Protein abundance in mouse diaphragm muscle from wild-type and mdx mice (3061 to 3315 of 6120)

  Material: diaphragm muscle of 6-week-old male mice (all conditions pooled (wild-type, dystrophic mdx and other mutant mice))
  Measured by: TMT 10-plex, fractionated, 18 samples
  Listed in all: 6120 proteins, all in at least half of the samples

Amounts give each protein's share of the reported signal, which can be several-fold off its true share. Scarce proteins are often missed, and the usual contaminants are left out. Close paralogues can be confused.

  Lrrc2 Leucine-rich repeat-containing protein 2	47 ppm
  Rad50 DNA repair protein RAD50	47 ppm
  Tdrd3 Tudor domain-containing protein 3	47 ppm
  Prnp Major prion protein	47 ppm
  Myo1e Unconventional myosin-Ie	47 ppm
  Clptm1 Putative lipid scramblase CLPTM1	47 ppm
  Ggt5 Glutathione hydrolase 5 proenzyme	47 ppm
  Mkrn2 E3 ubiquitin-protein ligase makorin-2	47 ppm
  Nufip2 FMR1-interacting protein NUFIP2	47 ppm
  Snap29 Synaptosomal-associated protein 29	47 ppm
  Nemf Ribosome quality control complex subunit NEMF	46 ppm
  Cox15 Heme A synthase COX15	46 ppm
  Nxf1 Nuclear RNA export factor 1	46 ppm
  Lyar Cell growth-regulating nucleolar protein	46 ppm
  Afg2a ATPase family gene 2 protein homolog A	46 ppm
  Pptc7 Protein phosphatase PTC7 homolog	46 ppm
  Ermp1 Endoplasmic reticulum metallopeptidase 1	46 ppm
  Otud6b Deubiquitinase OTUD6B	46 ppm
  Cox16 Cytochrome c oxidase assembly protein COX16 homolog, mitochondrial	46 ppm
  Hypk Huntingtin-interacting protein K	46 ppm
  Entpd2 Ectonucleoside triphosphate diphosphohydrolase 2	46 ppm
  Vps33b Vacuolar protein sorting-associated protein 33B	46 ppm
  Cul4b Cullin-4B	46 ppm
  Il16 Pro-interleukin-16	46 ppm
  Adi1 Acireductone dioxygenase	46 ppm
  Mon2 Protein MON2 homolog	46 ppm
  Impa2 Inositol monophosphatase 2	46 ppm
  Sfn 14-3-3 protein sigma	46 ppm
  Mlkl Mixed lineage kinase domain-like protein	46 ppm
  Tatdn1 Deoxyribonuclease TATDN1	46 ppm
  Abhd11 sn-1-specific diacylglycerol lipase ABHD11	46 ppm
  Emc7 Endoplasmic reticulum membrane protein complex subunit 7	46 ppm
  Igfbp5 Insulin-like growth factor-binding protein 5	46 ppm
  Serf2 Small EDRK-rich factor 2	46 ppm
  Trim25 E3 ubiquitin/ISG15 ligase TRIM25	46 ppm
  Prodh Proline dehydrogenase 1, mitochondrial	46 ppm
  Tmf1 TATA element modulatory factor	46 ppm
  Grb14 Growth factor receptor-bound protein 14	46 ppm
  Rnps1 RNA-binding protein with serine-rich domain 1	46 ppm
  Seh1l Nucleoporin SEH1	46 ppm
  Commd4 COMM domain-containing protein 4	46 ppm
  Parn Poly(A)-specific ribonuclease PARN	46 ppm
  Naa35 N-alpha-acetyltransferase 35, NatC auxiliary subunit	46 ppm
  Isg15 Ubiquitin-like protein ISG15	45 ppm
  Bche Cholinesterase	45 ppm
  Cds2 Phosphatidate cytidylyltransferase 2	45 ppm
  Pacs1 Phosphofurin acidic cluster sorting protein 1	45 ppm
  Ppm1f Protein phosphatase 1F	45 ppm
  Rab11fip5 Rab11 family-interacting protein 5	45 ppm
  Ttc7b Tetratricopeptide repeat protein 7B	45 ppm
  Lsm8 U6 snRNA-associated Sm-like protein LSm8	45 ppm
  Arpp19 cAMP-regulated phosphoprotein 19	45 ppm
  Rnf214 RING finger protein 214	45 ppm
  Cmc1 COX assembly mitochondrial protein homolog	45 ppm
  Rbm22 Pre-mRNA-splicing factor RBM22	45 ppm
  Nf2 Merlin	45 ppm
  Ctsc Dipeptidyl peptidase 1	45 ppm
  Kif13a Kinesin-like protein KIF13A	45 ppm
  Htatip2 Protein HTATIP2	45 ppm
  Alkbh3 Alpha-ketoglutarate-dependent dioxygenase alkB homolog 3	45 ppm
  Hexim1 Protein HEXIM1	45 ppm
  Dapk2 Death-associated protein kinase 2	45 ppm
  Smtnl2 Smoothelin-like protein 2	45 ppm
  Pi4ka Phosphatidylinositol 4-kinase alpha	45 ppm
  Smap1 Stromal membrane-associated protein 1	45 ppm
  Cdc34 Ubiquitin-conjugating enzyme E2 R1	45 ppm
  Mrpl16 Large ribosomal subunit protein uL16m	45 ppm
  Rbsn Rabenosyn-5	45 ppm
  Mydgf Myeloid-derived growth factor	45 ppm
  Rab5b Ras-related protein Rab-5B	45 ppm
  Specc1l Cytospin-A	45 ppm
  Dlgap4 Disks large-associated protein 4	45 ppm
  Bltp2 Bridge-like lipid transfer protein family member 2	45 ppm
  Myo9b Unconventional myosin-IXb	45 ppm
  Hbb-y Hemoglobin subunit epsilon-Y2	45 ppm
  Ehhadh Peroxisomal bifunctional enzyme	45 ppm
  Eif2b1 Translation initiation factor eIF2B subunit alpha	45 ppm
  Grwd1 Glutamate-rich WD repeat-containing protein 1	45 ppm
  Csk Tyrosine-protein kinase CSK	45 ppm
  Tor1b Torsin-1B	45 ppm
  Fem1aa/Fem1al Protein fem-1 homolog A-A	45 ppm
  Bpnt2 Golgi-resident adenosine 3',5'-bisphosphate 3'-phosphatase	44 ppm
  Scrib Protein scribble homolog	44 ppm
  Man2c1 Alpha-mannosidase 2C1	44 ppm
  Lyve1 Lymphatic vessel endothelial hyaluronic acid receptor 1	44 ppm
  Rbm26 RNA-binding protein 26	44 ppm
  Atp1b3 Sodium/potassium-transporting ATPase subunit beta-3	44 ppm
  Crlf3 Cytokine receptor-like factor 3	44 ppm
  Mospd2 Motile sperm domain-containing protein 2	44 ppm
  Bnip1 Vesicle transport protein SEC20	44 ppm
  Snrpd3 Small nuclear ribonucleoprotein Sm D3	44 ppm
  Mtatp8 ATP synthase F(0) complex subunit 8	44 ppm
  Gngt2 Guanine nucleotide-binding protein G(I)/G(S)/G(O) subunit gamma-T2	44 ppm
  Dido1 Death-inducer obliterator 1	44 ppm
  Stk10 Serine/threonine-protein kinase 10	44 ppm
  Npepl1 Probable aminopeptidase NPEPL1	44 ppm
  Adcy9 Adenylate cyclase type 9	44 ppm
  Rcbtb2 RCC1 and BTB domain-containing protein 2	44 ppm
  Anp32b Acidic leucine-rich nuclear phosphoprotein 32 family member B	44 ppm
  Rin3 Ras and Rab interactor 3	44 ppm
  Mrpl21 Large ribosomal subunit protein bL21m	44 ppm
  Dmpk Myotonin-protein kinase	44 ppm
  Uck1 Uridine-cytidine kinase 1	44 ppm
  Rasa3 Ras GTPase-activating protein 3	44 ppm
  Rrp12 RRP12-like protein	44 ppm
  Pofut2 GDP-fucose protein O-fucosyltransferase 2	44 ppm
  Xab2 Pre-mRNA-splicing factor SYF1	44 ppm
  Gpt2 Alanine aminotransferase 2	44 ppm
  Gpam Glycerol-3-phosphate acyltransferase 1, mitochondrial	44 ppm
  Saa1 Serum amyloid A-1 protein	44 ppm
  Ubl5 Ubiquitin-like protein 5	44 ppm
  Dctpp1 dCTP pyrophosphatase 1	44 ppm
  Rbms1/Rbms3 RNA-binding motif, single-stranded-interacting protein 1	44 ppm
  Tubb3 Tubulin beta-3 chain	44 ppm
  Yes1 Tyrosine-protein kinase Yes	44 ppm
  Appl2 DCC-interacting protein 13-beta	44 ppm
  Ankle2 Ankyrin repeat and LEM domain-containing protein 2	44 ppm
  Txndc9 Thioredoxin domain-containing protein 9	44 ppm
  Ptpn1 Tyrosine-protein phosphatase non-receptor type 1	44 ppm
  Isoc1 Isochorismatase domain-containing protein 1	43 ppm
  Tcp11l2 T-complex protein 11-like protein 2	43 ppm
  Hsdl1 Inactive hydroxysteroid dehydrogenase-like protein 1	43 ppm
  Nudt7 Peroxisomal coenzyme A diphosphatase NUDT7	43 ppm
  Plbd2 Putative phospholipase B-like 2	43 ppm
  Arrb1 Beta-arrestin-1	43 ppm
  Cd93 Complement component C1q receptor	43 ppm
  Gimap8 GTPase IMAP family member 8	43 ppm
  Lrrc39 Leucine-rich repeat-containing protein 39	43 ppm
  Cox20 Cytochrome c oxidase assembly protein COX20, mitochondrial	43 ppm
  Tsc22d4 TSC22 domain family protein 4	43 ppm
  Paox Peroxisomal N(1)-acetyl-spermine/spermidine oxidase	43 ppm
  Tmcc3 Transmembrane and coiled-coil domain protein 3	43 ppm
  Armc8 Armadillo repeat-containing protein 8	43 ppm
  Arhgap5 Rho GTPase-activating protein 5	43 ppm
  Ripk1 Receptor-interacting serine/threonine-protein kinase 1	43 ppm
  Gatad2a Transcriptional repressor p66 alpha	43 ppm
  Itgb6 Integrin beta-6	43 ppm
  Chil3 Chitinase-like protein 3	43 ppm
  Gusb Beta-glucuronidase	43 ppm
  Parp9 Protein mono-ADP-ribosyltransferase PARP9	43 ppm
  Ppp1r18 Phostensin	43 ppm
  Get4 Golgi to ER traffic protein 4 homolog	43 ppm
  Gns N-acetylglucosamine-6-sulfatase	43 ppm
  Grcc10 Protein C10	43 ppm
  Dock11 Dedicator of cytokinesis protein 11	43 ppm
  Kif3a Kinesin-like protein KIF3A	43 ppm
  Mrps10 Small ribosomal subunit protein uS10m	43 ppm
  C1s1 Complement C1s-1 subcomponent	43 ppm
  Rer1 Protein RER1	43 ppm
  Trappc9 Trafficking protein particle complex subunit 9	43 ppm
  Csnk1d Casein kinase I isoform delta	43 ppm
  Parg Poly(ADP-ribose) glycohydrolase	43 ppm
  Angptl2 Angiopoietin-related protein 2	43 ppm
  Mtfp1 Mitochondrial fission process protein 1	43 ppm
  Wdr44 WD repeat-containing protein 44	43 ppm
  Rbck1 RanBP-type and C3HC4-type zinc finger-containing protein 1	42 ppm
  Gfus GDP-L-fucose synthase	42 ppm
  Git1 ARF GTPase-activating protein GIT1	42 ppm
  Atp6v1d V-type proton ATPase subunit D	42 ppm
  Celf2 CUGBP Elav-like family member 2	42 ppm
  Pqbp1 Polyglutamine-binding protein 1	42 ppm
  Synj1 Synaptojanin-1	42 ppm
  Exoc3 Exocyst complex component 3	42 ppm
  Nup37 Nucleoporin Nup37	42 ppm
  Cmtr1 Cap-specific mRNA (nucleoside-2'-O-)-methyltransferase 1	42 ppm
  Q91V76 Ester hydrolase C11orf54 homolog	42 ppm
  Fnbp1 Formin-binding protein 1	42 ppm
  Card19 Caspase recruitment domain-containing protein 19	42 ppm
  Dazap1 DAZ-associated protein 1	42 ppm
  Ccdc50 Coiled-coil domain-containing protein 50	42 ppm
  Rela Transcription factor p65	42 ppm
  Rimoc1 RAB7A-interacting MON1-CCZ1 complex subunit 1	42 ppm
  Vcpip1 Deubiquitinating protein VCPIP1	42 ppm
  Tap1 Antigen peptide transporter 1	42 ppm
  Isyna1 Inositol-3-phosphate synthase 1	42 ppm
  Atp1a3 Sodium/potassium-transporting ATPase subunit alpha-3	42 ppm
  Cep131 Centrosomal protein of 131 kDa	42 ppm
  Fen1 Flap endonuclease 1	42 ppm
  Nup160 Nuclear pore complex protein Nup160	42 ppm
  Prxl2b Prostamide/prostaglandin F synthase	42 ppm
  L3hypdh Trans-L-3-hydroxyproline dehydratase	42 ppm
  Slc38a10 Solute carrier family 38 member 10	42 ppm
  Necap2 Adaptin ear-binding coat-associated protein 2	42 ppm
  Sypl1 Synaptophysin-like protein 1	42 ppm
  Rbm10 RNA-binding protein 10	42 ppm
  Hmgcs1 Hydroxymethylglutaryl-CoA synthase, cytoplasmic	42 ppm
  Poglut3 Protein O-glucosyltransferase 3	42 ppm
  Arvcf Splicing regulator ARVCF	41 ppm
  Galt Galactose-1-phosphate uridylyltransferase	41 ppm
  Gtf3c4 General transcription factor 3C polypeptide 4	41 ppm
  Rnf40 E3 ubiquitin-protein ligase BRE1B	41 ppm
  Cpsf1 Cleavage and polyadenylation specificity factor subunit 1	41 ppm
  Ptpn21 Tyrosine-protein phosphatase non-receptor type 21	41 ppm
  Arhgap18 Rho GTPase-activating protein 18	41 ppm
  Adam17 Disintegrin and metalloproteinase domain-containing protein 17	41 ppm
  Arpc5 Actin-related protein 2/3 complex subunit 5	41 ppm
  Gabarap Gamma-aminobutyric acid receptor-associated protein	41 ppm
  Epm2a Laforin	41 ppm
  Nelfcd Negative elongation factor D	41 ppm
  Tcn2 Transcobalamin-2	41 ppm
  Col5a2 Collagen alpha-2(V) chain	41 ppm
  Acsl6 Long-chain-fatty-acid--CoA ligase 6	41 ppm
  Galnt2 Polypeptide N-acetylgalactosaminyltransferase 2	41 ppm
  Tbc1d9b TBC1 domain family member 9B	41 ppm
  Eef1akmt1 EEF1A lysine methyltransferase 1	41 ppm
  Pank1 Pantothenate kinase 1	41 ppm
  Pdcd11 Protein RRP5 homolog	41 ppm
  Aars2 Alanine--tRNA ligase, mitochondrial	41 ppm
  Dock1 Dedicator of cytokinesis protein 1	41 ppm
  Gna12 Guanine nucleotide-binding protein subunit alpha-12	41 ppm
  Mfap4 Microfibril-associated glycoprotein 4	41 ppm
  Kpna6 Importin subunit alpha-7	41 ppm
  Mapkapk3 MAP kinase-activated protein kinase 3	41 ppm
  Ugt1a6 UDP-glucuronosyltransferase 1A6	41 ppm
  Gpkow G-patch domain and KOW motifs-containing protein	41 ppm
  Usp8 Ubiquitin carboxyl-terminal hydrolase 8	41 ppm
  Them4 Acyl-coenzyme A thioesterase THEM4	41 ppm
  Cnpy4 Protein canopy homolog 4	41 ppm
  Mrpl49 Large ribosomal subunit protein mL49	41 ppm
  Oga Protein O-GlcNAcase	41 ppm
  Kdm3b Lysine-specific demethylase 3B	41 ppm
  Ankrd17 Ankyrin repeat domain-containing protein 17	41 ppm
  Rps27 Small ribosomal subunit protein eS27	41 ppm
  Polr2c DNA-directed RNA polymerase II subunit RPB3	41 ppm
  Kyat1 Kynurenine--oxoglutarate transaminase 1	41 ppm
  Cfd Complement factor D	40 ppm
  Fcgrt IgG receptor FcRn large subunit p51	40 ppm
  Crym Ketimine reductase mu-crystallin	40 ppm
  Rrp1 Ribosomal RNA processing protein 1 homolog A	40 ppm
  Acsl3 Fatty acid CoA ligase Acsl3	40 ppm
  Commd8 COMM domain-containing protein 8	40 ppm
  Chkb Choline/ethanolamine kinase	40 ppm
  Rab22a Ras-related protein Rab-22A	40 ppm
  Nos1 Nitric oxide synthase 1	40 ppm
  P3h3 Prolyl 3-hydroxylase 3	40 ppm
  Gap43 Neuromodulin	40 ppm
  Pggt1b Geranylgeranyl transferase type-1 subunit beta	40 ppm
  Cog3 Conserved oligomeric Golgi complex subunit 3	40 ppm
  Ube2g1 Ubiquitin-conjugating enzyme E2 G1	40 ppm
  Chmp5 Charged multivesicular body protein 5	40 ppm
  Tulp3 Tubby-related protein 3	40 ppm
  Rplp1 Large ribosomal subunit protein P1	40 ppm
  Ggps1 Geranylgeranyl pyrophosphate synthase	40 ppm
  Zcchc8 Zinc finger CCHC domain-containing protein 8	40 ppm
  Lamtor3 Ragulator complex protein LAMTOR3	40 ppm
  Plaat3 Phospholipase A and acyltransferase 3	40 ppm
  Ddrgk1 DDRGK domain-containing protein 1	40 ppm
  Dmxl1 DmX-like protein 1	40 ppm
  Fhip2a FHF complex subunit HOOK interacting protein 2A	40 ppm
  Mdga1 MAM domain-containing glycosylphosphatidylinositol anchor protein 1	40 ppm
  Emc10 ER membrane protein complex subunit 10	40 ppm
  Psmb10 Proteasome subunit beta type-10	40 ppm
  Limd1 LIM domain-containing protein 1	40 ppm
  Akt1s1 Proline-rich AKT1 substrate 1	40 ppm
  Mrm3 rRNA methyltransferase 3, mitochondrial	40 ppm